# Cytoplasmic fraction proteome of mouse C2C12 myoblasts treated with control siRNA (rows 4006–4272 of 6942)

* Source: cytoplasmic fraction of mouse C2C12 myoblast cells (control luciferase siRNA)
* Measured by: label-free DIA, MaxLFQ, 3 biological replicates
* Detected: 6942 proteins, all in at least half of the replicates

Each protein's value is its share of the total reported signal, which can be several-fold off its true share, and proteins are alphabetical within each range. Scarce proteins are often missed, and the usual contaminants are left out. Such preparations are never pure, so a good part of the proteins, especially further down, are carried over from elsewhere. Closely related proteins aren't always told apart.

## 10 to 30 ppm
gene	accession	protein
Abcc4	E9Q236	ATP-binding cassette sub-family C member 4
Abcd1	P48410	ATP-binding cassette sub-family D member 1
Abhd10	Q6PE15	Palmitoyl-protein thioesterase ABHD10, mitochondrial
Abhd16a	Q9Z1Q2	Phosphatidylserine lipase ABHD16A
Ackr3	P56485	Atypical chemokine receptor 3
Acsl1	P41216	Long-chain-fatty-acid--CoA ligase 1
Acyp1	P56376	Acylphosphatase-1
Adcy7	P51829	Adenylate cyclase type 7
Agpat1	O35083	1-acyl-sn-glycerol-3-phosphate acyltransferase alpha
Agpat2	Q8K3K7	1-acyl-sn-glycerol-3-phosphate acyltransferase beta
Ak4	Q9WUR9	Adenylate kinase 4, mitochondrial
Akt2	Q60823	RAC-beta serine/threonine-protein kinase
Aldh6a1	Q9EQ20	Methylmalonate-semialdehyde/malonate-semialdehyde dehydrogenase [acylating], mitochondrial
Alg14	Q9D081	UDP-N-acetylglucosamine transferase subunit ALG14
Apbb1	Q9QXJ1	Amyloid beta precursor protein binding family B member 1
Arhgef11	Q68FM7	Rho guanine nucleotide exchange factor (GEF) 11
Arhgef17	Q80U35	Rho guanine nucleotide exchange factor 17
Arhgef5	E9Q7D5	Rho guanine nucleotide exchange factor 5
Arl15	Q8BGR6	ADP-ribosylation factor-like protein 15
Arvcf	P98203	Splicing regulator ARVCF
Bcas2	Q9D287	Pre-mRNA-splicing factor SPF27
Becn1	O88597	Beclin-1
Bin3	Q9JI08	Bridging integrator 3
Bola2	Q8BGS2	BolA-like protein 2
Brcc3	P46737	Lys-63-specific deubiquitinase BRCC36
Cacul1	Q8R0X2	CDK2-associated and cullin domain-containing protein 1
Cadm1	Q8R5M8	Cell adhesion molecule 1
Cadm4	Q8R464	Cell adhesion molecule 4
Capn7	Q9R1S8	Calpain-7
Cavin3	Q91VJ2	Caveolae-associated protein 3
Ccdc186	Q8C9S4	Coiled-coil domain-containing protein 186
Ccnh	Q61458	Cyclin-H
Cd81	P35762	CD81 antigen
Cdc27	A2A6Q5	Cell division cycle protein 27 homolog
Cdc40	Q9DC48	Pre-mRNA-processing factor 17
Cdk12	Q14AX6	Cyclin-dependent kinase 12
Cdr2l	A2A6T1	Cerebellar degeneration-related protein 2-like
Cfap36	Q8C6E0	Cilia- and flagella-associated protein 36
Cfap418	Q3UJP5	Cilia- and flagella-associated protein 418
Chchd6	Q91VN4	MICOS complex subunit Mic25
Chd1	P40201	Chromodomain-helicase-DNA-binding protein 1
Chd1l	Q9CXF7	Chromodomain-helicase-DNA-binding protein 1-like
Chd3	B1AR17	DNA helicase
Chek1	O35280	Serine/threonine-protein kinase Chk1
Chuk	Q60680	Inhibitor of nuclear factor kappa-B kinase subunit alpha
Clk3	O35492	Dual specificity protein kinase CLK3
Clns1a	Q61189	Methylosome subunit pICln
Cnot2	Q8C5L3	CCR4-NOT transcription complex subunit 2
Cog6	Q8R3I3	Conserved oligomeric Golgi complex subunit 6
Commd6	Q3V4B5	COMM domain-containing protein 6
Cpq	Q9WVJ3	Carboxypeptidase Q
Crat	P47934	Carnitine O-acetyltransferase
Cst3	P21460	Cystatin-C
Ctu2	Q3U308	Cytoplasmic tRNA 2-thiolation protein 2
Cyp2u1	Q9CX98	Cytochrome P450 2U1
Cyp39a1	Q9JKJ9	24-hydroxycholesterol 7-alpha-hydroxylase
D17h6s53e	Q9Z1R4	Uncharacterized protein C6orf47 homolog
Dcaf13	Q6PAC3	DDB1- and CUL4-associated factor 13
Ddx18	Q8K363	ATP-dependent RNA helicase DDX18
Ddx24	Q9ESV0	ATP-dependent RNA helicase DDX24
Ddx27	Q921N6	Probable ATP-dependent RNA helicase DDX27
Ddx28	Q9CWT6	Probable ATP-dependent RNA helicase DDX28
Dnajc15	Q78YY6	DnaJ homolog subfamily C member 15
Dnph1	Q80VJ3	5-hydroxymethyl-dUMP N-hydrolase
Dpp8	Q80YA7	Dipeptidyl peptidase 8
Dse	Q8BLI4	Dermatan-sulfate epimerase
Elmod2	Q8BGF6	ELMO domain-containing protein 2
Eml4	Q3UMY5	Echinoderm microtubule-associated protein-like 4
Exosc1	Q9DAA6	Exosome complex component CSL4
Eya4	Q9Z191	Protein phosphatase EYA4
Fam117b	Q3U3E2	Protein FAM117B
Fars2	Q99M01	Phenylalanine--tRNA ligase, mitochondrial
Fbxo7	Q3U7U3	F-box only protein 7
Fcsk	Q7TMC8	L-fucose kinase
Fdx2	Q9CPW2	Ferredoxin-2, mitochondrial
Ferry3	Q91YN0	FERRY endosomal RAB5 effector complex subunit 3
Fip1l1	Q9D824	Pre-mRNA 3'-end-processing factor FIP1
Flot2	Q60634	Flotillin-2
Foxk2	Q3UCQ1	Forkhead box protein K2
Garre1	Q8C5X1	Granule-associated Rac and RHOG effector 1
Gcc1	Q9D4H2	GRIP and coiled-coil domain-containing protein 1
Get1	Q8K0D7	Guided entry of tail-anchored proteins factor 1
Gid4	Q9CPY6	Glucose-induced degradation protein 4 homolog
Glrx2	Q923X4	Glutaredoxin-2, mitochondrial
Gnb3	Q61011	Guanine nucleotide-binding protein G(I)/G(S)/G(T) subunit beta-3
Gpat4	Q8K2C8	Glycerol-3-phosphate acyltransferase 4
Gpr107	Q8BUV8	Protein GPR107
Gpx1	P11352	Glutathione peroxidase 1
Gramd4	Q8CB44	GRAM domain-containing protein 4
Gtf2e2	Q9D902	General transcription factor IIE subunit 2
Gtf3c5	Q8R2T8	General transcription factor 3C polypeptide 5
Gusb	P12265	Beta-glucuronidase
Gxylt1	Q3UHH8	Glucoside xylosyltransferase 1
Hcfc2	Q9D968	Host cell factor 2
Hck	P08103	Tyrosine-protein kinase HCK
Hdac8	Q8VH37	Histone deacetylase 8
Heatr5b	Q8C547	HEAT repeat-containing protein 5B
Herc2	Q4U2R1	E3 ubiquitin-protein ligase HERC2
Hint3	Q9CPS6	Adenosine 5'-monophosphoramidase HINT3
Ifrd2	Q9D8U0	Interferon-related developmental regulator 2
Ift74	Q8BKE9	Intraflagellar transport protein 74 homolog
Ikbkb	O88351	Inhibitor of nuclear factor kappa-B kinase subunit beta
Ikbkg	O88522	NF-kappa-B essential modulator
Il6st	Q00560	Interleukin-6 receptor subunit beta
Insr	P15208	Insulin receptor
Ireb2	Q811J3	Iron-responsive element-binding protein 2
Irgm1	Q60766	Immunity-related GTPase family M protein 1
Itfg1	Q99KW9	T-cell immunomodulatory protein
Itgb7	P26011	Integrin beta-7
Jam2	Q9JI59	Junctional adhesion molecule B
Jph2	Q9ET78	Junctophilin-2
Junb	P09450	Transcription factor JunB
Kif21a	Q9QXL2	Kinesin-like protein KIF21A
Kif7	B7ZNG0	Kinesin-like protein KIF7
Klhdc2	Q4G5Y1	Kelch domain-containing protein 2
Klhl30	Q8C3F7	Kelch-like protein 30
Lamb2	Q61292	Laminin subunit beta-2
Lancl3	Q8CD19	LanC-like protein 3
Las1l	A2BE28	Ribosomal biogenesis protein LAS1L
Ldb3	Q9JKS4	LIM domain-binding protein 3
Lias	Q99M04	Lipoyl synthase, mitochondrial
Lpar1	P61793	Lysophosphatidic acid receptor 1
Lpin2	Q99PI5	Phosphatidate phosphatase LPIN2
Lrch2	Q3UMG5	Leucine-rich repeat and calponin homology domain-containing protein 2
Mad2l1bp	Q9DCX1	MAD2L1-binding protein
Maea	Q4VC33	E3 ubiquitin-protein transferase MAEA
Man1b1	A2AJ15	Endoplasmic reticulum mannosyl-oligosaccharide 1,2-alpha-mannosidase
Man2b2	O54782	Epididymis-specific alpha-mannosidase
Map2k6	P70236	Dual specificity mitogen-activated protein kinase kinase 6
Mapk7	Q9WVS8	Mitogen-activated protein kinase 7
Mapk8	Q91Y86	Mitogen-activated protein kinase 8
Marf1	Q8BJ34	Meiosis regulator and mRNA stability factor 1
Max	P28574	Protein max
Mboat7	Q8CHK3	Membrane-bound acylglycerophosphatidylinositol O-acyltransferase MBOAT7
Meak7	Q8K0P3	MTOR-associated protein MEAK7
Melk	Q61846	Maternal embryonic leucine zipper kinase
Mff	Q6PCP5	Mitochondrial fission factor
Mfsd10	Q9D2V8	Major facilitator superfamily domain-containing protein 10
Mfsd5	Q921Y4	Molybdate-anion transporter
Mid1	O70583	E3 ubiquitin-protein ligase Midline-1
Mre11	Q61216	Double-strand break repair protein MRE11
Mrm3	Q5ND52	rRNA methyltransferase 3, mitochondrial
Mta1	Q8K4B0	Metastasis-associated protein MTA1
Mthfsl	L7N466	5-formyltetrahydrofolate cyclo-ligase
Mtmr1	Q9Z2C4	Phosphatidylinositol-3-phosphate phosphatase MTMR1
Myadm	O35682	Myeloid-associated differentiation marker
Naa12	Q9CQX6	N-terminal amino-acid N(alpha)-acetyltransferase NatA
Naa80	Q9R123	N-alpha-acetyltransferase 80
Nadk2	Q8C5H8	NAD kinase 2, mitochondrial
Nbeal1	E9PYP2	Neurobeachin-like 1
Nbn	Q9R207	Nibrin
Ncapd3	Q6ZQK0	Condensin-2 complex subunit D3
Ncaph2	Q8BSP2	Condensin-2 complex subunit H2
Ncoa3	O09000	Nuclear receptor coactivator 3
Nfatc1	O88942	Nuclear factor of activated T-cells, cytoplasmic 1
Nip7	Q9CXK8	60S ribosome subunit biogenesis protein NIP7 homolog
Nolc1	E9Q5C9	Nucleolar and coiled-body phosphoprotein 1
Nsun4	Q9CZ57	5-cytosine rRNA methyltransferase NSUN4
Nsun5	Q8K4F6	28S rRNA (cytosine-C(5))-methyltransferase
Nvl	Q9DBY8	Nuclear valosin-containing protein-like
Ocrl	Q6NVF0	Inositol polyphosphate 5-phosphatase OCRL
Ormdl3	Q9CPZ6	ORM1-like protein 3
Osbp2	Q5QNQ6	Oxysterol-binding protein 2
Paat	Q9D2Q3	ATPase PAAT
Pak4	Q8BTW9	Serine/threonine-protein kinase PAK 4
Pank2	Q7M753	Pantothenate kinase 2, mitochondrial
Pcif1	P59114	mRNA (2'-O-methyladenosine-N(6)-)-methyltransferase
Pdpn	Q62011	Podoplanin
Pdzd8	B9EJ80	PDZ domain-containing protein 8
Phactr4	Q501J7	Phosphatase and actin regulator 4
Phf23	Q8BSN5	PHD finger protein 23
Pias4	Q9JM05	E3 SUMO-protein ligase PIAS4
Pigu	Q8K358	GPI-anchor transamidase component PIGU
Pikfyve	Q9Z1T6	1-phosphatidylinositol 3-phosphate 5-kinase
Polr2h	Q923G2	DNA-directed RNA polymerases I, II, and III subunit RPABC3
Ppm1f	Q8CGA0	Protein phosphatase 1F
Ppm1l	Q8BHN0	Protein phosphatase 1L
Prcc	Q9EQC8	Papillary Renal Cell carcinoma (Translocation-associated)
Pstpip2	Q99M15	Proline-serine-threonine phosphatase-interacting protein 2
Ptpdc1	Q6NZK8	Protein tyrosine phosphatase domain-containing protein 1
Pxk	Q8BX57	PX domain-containing protein kinase-like protein
Q8C3W1	Q8C3W1	Uncharacterized protein C1orf198 homolog
Q8C5K5	Q8C5K5	Uncharacterized protein CXorf38 homolog
Rab13	Q9DD03	Ras-related protein Rab-13
Rab24	P35290	Ras-related protein Rab-24
Rad50	P70388	DNA repair protein RAD50
Ralgapa1	Q6GYP7	Ral GTPase-activating protein subunit alpha-1
Ranbp10	Q6VN19	Ran-binding protein 10
Rc3h1	Q4VGL6	Roquin-1
Reep3	Q99KK1	Receptor expression-enhancing protein 3
Rgs12	Q8CGE9	Regulator of G-protein signaling 12
Rhot2	Q8JZN7	Mitochondrial Rho GTPase 2
Rida	P52760	2-iminobutanoate/2-iminopropanoate deaminase
Rigi	Q6Q899	Antiviral innate immune response receptor RIG-I
Rnf181	Q9CY62	E3 ubiquitin-protein ligase RNF181
Rxrb	P28704	Retinoic acid receptor RXR-beta
Samtor	Q8BXK4	S-adenosylmethionine sensor upstream of mTORC1
Sart1	Q9Z315	U4/U6.U5 tri-snRNP-associated protein 1
Scamp2	Q9ERN0	Secretory carrier-associated membrane protein 2
Scly	Q9JLI6	Selenocysteine lyase
Sdf4	Q61112	45 kDa calcium-binding protein
Sec14l1	A8Y5H7	SEC14-like protein 1
Sephs2	P97364	Selenide, water dikinase 2
Sepsecs	Q6P6M7	O-phosphoseryl-tRNA(Sec) selenium transferase
Sgsm3	Q8VCZ6	Small G protein signaling modulator 3
Sh3bp2	Q06649	SH3 domain-binding protein 2
Sidt2	Q8CIF6	SID1 transmembrane family member 2
Sil1	Q9EPK6	Nucleotide exchange factor SIL1
Six1	Q62231	Homeobox protein SIX1
Ska1	Q9CPV1	SKA complex subunit 1
Slc25a17	O70579	Peroxisomal membrane protein PMP34
Slc30a7	Q9JKN1	Zinc transporter 7
Slc35e1	Q8CD26	Solute carrier family 35 member E1
Slc35f6	Q8VE96	Solute carrier family 35 member F6
Slc5a3	Q9JKZ2	Sodium/myo-inositol cotransporter
Slc7a2	P18581	Cationic amino acid transporter 2
Smg7	Q5RJH6	Nonsense-mediated mRNA decay factor SMG7
Smyd5	Q3TYX3	Protein-lysine N-trimethyltransferase SMYD5
Spin1	Q61142	Spindlin-1
Srpk2	O54781	SRSF protein kinase 2
Stard13	Q923Q2	StAR-related lipid transfer protein 13
Stau2	Q8CJ67	Double-stranded RNA-binding protein Staufen homolog 2
Steap1	Q9CWR7	STEAP1 protein
Ston1	Q8CDJ8	Stonin-1
Sufu	Q9Z0P7	Suppressor of fused homolog
Syap1	Q9D5V6	Synapse-associated protein 1
Syne1	Q6ZWR6	Nesprin-1
Tbc1d13	Q8R3D1	TBC1 domain family member 13
Tbc1d9b	Q5SVR0	TBC1 domain family member 9B
Tbcel	Q8C5W3	Tubulin-specific chaperone cofactor E-like protein
Tdrd7	Q8K1H1	Tudor domain-containing protein 7
Tfb1m	Q8JZM0	Dimethyladenosine transferase 1, mitochondrial
Tfdp1	Q08639	Transcription factor Dp-1
Timm29	Q8BGX2	Mitochondrial import inner membrane translocase subunit Tim29
Tmed8	Q3UHI4	Protein TMED8
Tmem120a	Q8C1E7	Transmembrane protein 120A
Tmem63b	Q3TWI9	Mechanosensitive cation channel TMEM63B
Trappc13	Q3TIR1	Trafficking protein particle complex subunit 13
Trim59	Q922Y2	Tripartite motif-containing protein 59
Trmt1l	A2RSY6	tRNA (guanine(27)-N(2))-dimethyltransferase
Tsc22d2	E9Q7M2	TSC22 domain family protein 2
Tspan31	Q9CQ88	Tetraspanin-31
Tspan9	Q8BJU2	Tetraspanin-9
Tsr2	Q8C8T8	Pre-rRNA-processing protein TSR2 homolog
Ttc27	Q8CD92	Tetratricopeptide repeat protein 27
Ttl	P38585	Tubulin--tyrosine ligase
Tulp3	O88413	Tubby-related protein 3
Ube2j2	Q6P073	Ubiquitin-conjugating enzyme E2 J2
Ubl7	Q91W67	Ubiquitin-like protein 7
Ubr1	O70481	E3 ubiquitin-protein ligase UBR1
Upf3b	Q3ULL6	UPF3 regulator of nonsense transcripts homolog B (yeast)
Usp16	Q99LG0	Ubiquitin carboxyl-terminal hydrolase 16
Usp40	Q8BWR4	Ubiquitin carboxyl-terminal hydrolase 40
Uxs1	Q91XL3	UDP-glucuronic acid decarboxylase 1
Vps37a	Q8CHS8	Vacuolar protein sorting-associated protein 37A
Wdr45	Q91VM3	WD repeat domain phosphoinositide-interacting protein 4
Wdr47	Q8CGF6	WD repeat-containing protein 47
Wdr48	Q8BH57	WD repeat-containing protein 48
Wdr54	Q9R0D8	WD repeat-containing protein 54
Wdr7	Q920I9	WD repeat-containing protein 7
Wwp2	Q9DBH0	NEDD4-like E3 ubiquitin-protein ligase WWP2
Xdh	Q00519	Xanthine dehydrogenase/oxidase
Xrcc4	Q924T3	DNA repair protein XRCC4
Yes1	Q04736	Tyrosine-protein kinase Yes
Zfand6	Q9DCH6	AN1-type zinc finger protein 6
Zfyve1	Q810J8	Zinc finger FYVE domain-containing protein 1
Zmat2	Q9CPW7	Zinc finger matrin-type protein 2